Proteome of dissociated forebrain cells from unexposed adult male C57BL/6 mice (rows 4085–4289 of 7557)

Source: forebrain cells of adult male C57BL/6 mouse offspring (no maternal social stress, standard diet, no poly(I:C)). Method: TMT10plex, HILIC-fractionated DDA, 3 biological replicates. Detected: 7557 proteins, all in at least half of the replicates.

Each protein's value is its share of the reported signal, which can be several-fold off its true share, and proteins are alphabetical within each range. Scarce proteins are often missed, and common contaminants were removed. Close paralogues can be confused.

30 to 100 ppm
• Aamp
• Abcd1
• Abracl
• Acacb
• Acp2
• Actr3b
• Adgre5
• Ahnak2
• Aifm2
• Akap13
• Aldh16a1
• Alg9
• Alox12
• Ankle2
• Anp32b
• Apbb1
• Arid4a
• Arih2
• Arl2bp
• Armcx4
• Asf1a
• Atad2b
• Atg16l1
• Brd3
• Bsdc1
• C1qa
• Cbln1
• Ccdc91
• Cd81
• Cep120
• Cfap298
• Chmp5
• Chtop
• Colgalt1
• Commd1
• Commd10
• Commd3
• Commd7
• Commd8
• Comtd1
• Coq5
• Coro2a
• Cox4i2
• Cox7a2
• Csrp2
• Cth
• Ctif
• Ctnnbip1
• Dctn5
• Dhfr
• Dhrs11
• Dnajb12
• Dnajc2
• Dnal1
• Dtx3l
• Efhc1
• Eif2b2
• Eif4e2
• Eml3
• Erlec1
• Exosc2
• Exosc6
• Fam234a
• Fcgrt
• Fez2
• Fhod1
• Fyttd1
• Gabbr2
• Gabra1/Gabra2/Gabra5
• Gamt
• Gatb
• Gatd1
• Gca
• Gid8
• Glrx5
• Gopc
• Gpam
• Gstm4
• Gtf3c5
• Hpgds
• Ints10
• Ints14
• Irf2bp1
• Isy1
• Itgb8
• Kat7
• Kcna6
• Kif5a
• Lamtor3
• Lemd2
• Limd1
• Lipa
• Lipe
• Lrguk
• Lrrc23
• Lsm5
• Lsr
• Man2a2
• Map7d2
• Mbd3
• Mdm1
• Meig1
• Mertk
• Mettl26
• Mmaa
• Mpp3
• Mrpl13
• Mrpl15
• Mrpl19
• Mrpl28
• Mrpl38
• Mrps28
• Mrps30
• Mrtfb
• Nacad
• Ndufb2
• Nek1
• Nenf
• Nt5dc2
• Numb
• Opa3
• Oxa1l
• P2rx7
• Parp12
• Parvg
• Pdpn
• Pfdn4
• Phyhip
• Pik3ca
• Plcxd3
• Plek
• Plscr1
• Pmm1
• Pofut2
• Pold1
• Pop1
• Ppm1e
• Ppp1r13b
• Ppp1r18
• Prpf39
• Psme3
• Ptgds
• Ptpn13
• Rabgef1
• Rabl3
• Rassf2
• Rbm33
• Rbmx
• Rdh13
• Rftn1
• Rgs12
• Rgs20
• Rhpn2
• Rif1
• Rnf2
• Rpl37a
• Sbno1
• Scd2/Scd3
• Sf3b5
• Slc25a10
• Slc30a7
• Slc39a12
• Slc7a8
• Slc9a1
• Smg8
• Snx7
• Soat1
• Sp100
• Srp9
• St3gal6
• Syngr1
• Syngr3
• Sypl1
• Tamm41
• Tbc1d10a
• Tbc1d13
• Tbc1d2
• Tbl1x
• Tdrd3
• Them6
• Thy1
• Timm21
• Timm9
• Tma16
• Tmem19
• Tnik
• Tom1l1
• Trappc5
• Trim47
• Trim65
• Trmt10c
• Trmt5
• Tuba1b
• Txnrd2
• Uap1
• Ube2h
• Ube2q1
• Ubfd1
• Uqcc1
• Usp25
• Wdr41
• Wls
• Wwox
• Zc2hc1a
• Zc3h6